Title: Tetraspanin (TSPAN7) in Gallus gallus

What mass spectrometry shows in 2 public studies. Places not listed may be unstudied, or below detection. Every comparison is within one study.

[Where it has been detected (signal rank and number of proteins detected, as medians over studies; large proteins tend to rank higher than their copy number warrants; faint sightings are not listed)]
brain: #1200 of 6300 (1 study)

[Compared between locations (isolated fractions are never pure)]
migrasomes (collagen) vs cell body, in Gallus gallus embryo cells: 4.8-fold higher (n=3)
migrasomes (trypsin) vs cell body, in Gallus gallus embryo cells: 3.9-fold higher (n=2)